Title: Leucyl-tRNA synthetase, cytoplasmic (I79_010044), Cricetulus griseus

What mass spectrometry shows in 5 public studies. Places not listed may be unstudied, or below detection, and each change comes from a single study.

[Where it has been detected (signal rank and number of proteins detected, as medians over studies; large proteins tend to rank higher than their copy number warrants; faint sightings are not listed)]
CHO-K1 cells  rank 750 of 4400 (3 studies, 590 to 900)
CHO-K1GS cells  rank 1400 of 4700 (1 study)

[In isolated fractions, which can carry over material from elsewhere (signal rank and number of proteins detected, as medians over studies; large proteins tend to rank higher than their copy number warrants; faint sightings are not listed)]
CHO cells, subcellular fractions pooled  rank 1200 of 4600 (1 study)

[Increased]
day 7 vs day 3 of fed-batch cultivation, in CHO-K1 cells from 2 L bioreactor fed-batch cultivations: 2.4× (n=3)